## aagr-4 (Acid Alpha Glucosidase Relate), Caenorhabditis elegans

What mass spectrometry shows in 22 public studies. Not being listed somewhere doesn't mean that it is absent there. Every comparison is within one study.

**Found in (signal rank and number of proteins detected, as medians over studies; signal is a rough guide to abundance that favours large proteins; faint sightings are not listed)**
  young adult  no. 340 of 4900 (3 studies, 290 to 600)
  larva  no. 370 of 3300 (1 study)
  dauer larva  no. 400 of 3100 (1 study)
  whole animal  no. 800 of 4700 (4 studies, 590 to 1200)
  L4 larva  no. 490 of 1700 (1 study)
  whole organism  no. 1000 of 4500 (5 studies, 900 to 2000)
  whole body  no. 1100 of 5100 (5 studies, 780 to 3200)
  adult worm  no. 1100 of 2100 (1 study)

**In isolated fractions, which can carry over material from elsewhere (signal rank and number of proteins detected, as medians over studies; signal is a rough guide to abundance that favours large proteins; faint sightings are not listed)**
  whole animal, insoluble fraction  no. 920 of 3900 (1 study)

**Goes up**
  single whole adult Caenorhabditis elegans worms | adult day 10 vs adult day 5 | 1.7x (n=10)

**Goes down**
  single whole adult Caenorhabditis elegans worms | adult day 10 vs adult day 1 | 1.5x (n=10)
  single whole adult Caenorhabditis elegans worms | adult day 5 vs adult day 1 | 2.8x (n=11)
  whole L1 larvae of Caenorhabditis elegans (wild type N2) | UV-B (60 mJ/cm2, 6 h) vs mock treatment | 2.4x (n=5)
  whole L1 larvae of Caenorhabditis elegans lin-52(n771) mutants | UV-B (60 mJ/cm2, 6 h) vs mock treatment | 2.3x (n=5)
  insoluble protein aggregates from Caenorhabditis elegans | day 6 vs day 0, wild type | 2.2x (n=3)
  whole adult C. elegans worms | day 5 vs day 1 of adulthood, wild type | 1.7x (n=4)
  whole adult C. elegans worms | day 15 vs day 1 of adulthood, wild type | 3.2x (n=4)
  whole adult Caenorhabditis elegans worms fed E. coli HT115 | adult day 12 vs adult day 2, both control RNAi | 2.7x (n=5)
  whole 4-day-old adult Caenorhabditis elegans EG1285 unc-47p::GFP GABAergic reporter worms | 200 µg/mL silica nanoparticles vs water mock control | 2.4x (n=6)
  1-day-old adult Caenorhabditis elegans wild-type worms | cisplatin (300 ug/ml, 6 h) vs untreated | 1.4x (n=4)
  1-day-old adult Caenorhabditis elegans sek-1 mutant worms | cisplatin (300 ug/ml, 6 h) vs untreated, in sek-1 mutants | 1.4x (n=4)